Title: Co-chaperonin GroES (groES) in Escherichia coli

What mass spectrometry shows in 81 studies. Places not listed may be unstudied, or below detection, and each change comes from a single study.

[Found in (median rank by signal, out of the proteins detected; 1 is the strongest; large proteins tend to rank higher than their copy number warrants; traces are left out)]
* cultured cells (Escherichia coli with Escherichia phage hildybeyeler) [no. 32 of 2400 (1 study)]
* cultured cells [no. 61 of 1600 (68 studies, middle half 37 to 100)]
* cultured cells (Escherichia coli with Eggerthella lenta) [no. 57 of 1300 (1 study)]
* cultured cells (Escherichia coli with Escherichia virus T7) [no. 100 of 2700 (1 study)]
* adhered cells [no. 88 of 1000 (1 study)]
* cultured cells (Escherichia coli with Piromyces finnis) [no. 110 of 1600 (1 study)]
* biofilm [no. 180 of 2100 (2 studies, 110 to 240)]
* SNU-C5 cells (Homo sapiens with Escherichia coli) [no. 3300 of 9100 (1 study)]

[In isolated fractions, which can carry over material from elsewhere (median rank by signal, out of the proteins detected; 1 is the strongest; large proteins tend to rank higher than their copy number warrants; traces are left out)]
* cultured cells, insoluble fraction [no. 59 of 1900 (3 studies, 41 to 260)]
* cultured cells, soluble fraction [no. 76 of 2100 (1 study)]
* cultured cells, soluble high molecular weight fraction [no. 72 of 1800 (1 study)]
* cultured cells, inclusion bodies [no. 69 of 1100 (1 study)]
* culture medium (Escherichia phage lambda with Escherichia coli) [no. 120 of 1500 (1 study)]
* cultured cells, Tris-soluble fraction [no. 130 of 830 (1 study)]
* cultured cells, 20S particles [no. 170 of 1100 (1 study)]
* cultured cells, ribosomes [no. 130 of 660 (1 study)]
* cultured cells, 30S ribosomal particles [no. 240 of 1000 (1 study)]
* cultured cells, protein aggregates [no. 430 of 2400 (1 study)]

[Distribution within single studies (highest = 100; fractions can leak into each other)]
* fractions of cultured cells: Tris-soluble fraction 100

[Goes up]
* dnaKJ deletion vs wild type — Escherichia coli MG1655 cells grown in LB — 7.4x (n=2)
* dnaKJ and lon deletion vs wild type — Escherichia coli MG1655 cells grown in LB — 8.9x (n=2)
* ssrA deletion vs wild type, both with pMW118 vector — Escherichia coli BW25113 cultures carrying the pMW118 vector — 1.6x (n=3)
* editing-deficient IleRS vs wild-type IleRS, both with clpB deletion and valine added — Escherichia coli K-12 cells — 4.8x (n=4)
* editing-deficient IleRS vs wild-type IleRS, both with clpB deletion and norvaline added — Escherichia coli K-12 cells — 3.3x (n=4)
* valine added vs no addition, editing-deficient IleRS with clpB deletion — Escherichia coli K-12 cells — 3.6x (n=4)
* norvaline added vs no addition, editing-deficient IleRS with clpB deletion — Escherichia coli K-12 cells — 3.3x (n=4); this study has 2 more such comparisons
* early stationary phase vs exponential phase — Escherichia coli K-12 DH5α cells grown in M9LB medium — 1.7x (n=3)
* early stationary phase vs exponential phase — OOPS interphase (protein-RNA adducts) from UV-cross-linked Escherichia coli K-12 DH5α cells grown in M9LB medium — 1.3x (n=3)
* lon E240K suppressor vs rnpA49 parent, both at 30 C — Escherichia coli K-12 MG1655 cultures — 1.4x (n=2)
* lon E240K suppressor vs rnpA49 parent, both at 40 C — Escherichia coli K-12 MG1655 cultures — 1.6x (n=2)
* 5x rnpA49 amplification vs rnpA49 parent, both at 30 C — Escherichia coli K-12 MG1655 cultures — 1.4x (n=2)
* 5x rnpA49 amplification vs rnpA49 parent, both at 40 C — Escherichia coli K-12 MG1655 cultures — 1.4x (n=2)
* 0.05 mM IPTG vs no IPTG, phaB plasmid — engineered E. coli strain MX203 cultures — 1.6x (n=3)
* 0.5 mM IPTG vs no IPTG, phaB plasmid — engineered E. coli strain MX203 cultures — 1.7x (n=3)
* EPEC-0 infection (2 h) vs uninfected — human SNU-C5 colorectal cancer cells — 9.8x (n=2)
* EPEC-1 infection (2 h) vs uninfected — human SNU-C5 colorectal cancer cells — 56x (n=2)
* EPEC-2 infection (2 h) vs uninfected — human SNU-C5 colorectal cancer cells — 47x (n=2)
* EPEC-1 TirAA infection (2 h) vs uninfected — human SNU-C5 colorectal cancer cells — 66x (n=2)

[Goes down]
* periplasmic hGH production (DsbA signal peptide) vs empty vector — Escherichia coli W3110 Δrha cells carrying a rhamnose-inducible expression vector, grown in LB — 1.7x (n=3)
* periplasmic hGH production (Hbp signal peptide) vs empty vector — Escherichia coli W3110 Δrha cells carrying a rhamnose-inducible expression vector, grown in LB — 2.4x (n=3)
* periplasmic hGH production (OmpA signal peptide) vs empty vector — Escherichia coli W3110 Δrha cells carrying a rhamnose-inducible expression vector, grown in LB — 1.7x (n=3)
* nitroxoline-resistant mutant M10 vs wild type — Escherichia coli ATCC 25922 grown to early stationary phase in Mueller-Hinton broth — 1.5x (n=4)
* tusA deletion vs wild type — Escherichia coli BW25113 cells grown anaerobically in LB with nitrate — 2.1x (n=3)
* mnmA deletion vs wild type — Escherichia coli BW25113 cells grown anaerobically in LB with nitrate — 2x (n=3)
* 0.95 mM glyphosate from start (chronic) vs vehicle control — Escherichia coli K-12 MG1655 cultures in minimal medium — 2x (n=3)

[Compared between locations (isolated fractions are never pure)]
* Tris/Triton X-100-soluble fraction vs Tris-soluble fraction — Escherichia coli K-12 MG1655 cells grown in LB to early stationary phase — quantified only in Tris-soluble (n=3)
* outer membrane vesicles vs parent whole bacteria — Escherichia coli cultured cells — 99x lower (n=3)